== SAOUHSC_00514 (NYN domain-containing protein) in Staphylococcus aureus ==

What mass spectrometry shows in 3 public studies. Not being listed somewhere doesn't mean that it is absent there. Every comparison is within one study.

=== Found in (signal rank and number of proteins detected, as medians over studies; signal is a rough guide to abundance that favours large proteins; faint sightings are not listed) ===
- cultured cells  rank 800 of 1500 (3 studies, 710 to 840)

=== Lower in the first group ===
- A549 cell infection environment vs TSB medium [ciprofloxacin-sensitive Staphylococcus aureus (strain NCTC 8325 background)]: 3.5× (n=3)
- ciprofloxacin-resistant vs ciprofloxacin-sensitive strain, both in TSB medium [ciprofloxacin-resistant Staphylococcus aureus (strain NCTC 8325 background) vs ciprofloxacin-sensitive Staphylococcus aureus (strain NCTC 8325 background)]: 1.7× (n=3)